Title: Ribosome biogenesis protein YTM1 (YTM1) in Candida albicans

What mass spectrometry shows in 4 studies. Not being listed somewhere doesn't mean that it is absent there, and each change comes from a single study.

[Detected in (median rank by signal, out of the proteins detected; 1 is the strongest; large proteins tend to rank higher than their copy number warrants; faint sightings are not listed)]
cultured cells	rank 810 of 3600 (3 studies, 270 to 1200)
bone marrow-derived macrophages (Mus musculus with Candida albicans)	rank 2000 of 9300 (1 study)

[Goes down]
YNB-NAG vs YNB minimal medium, in Candida albicans SC5314 cells: 2.1× (n=4)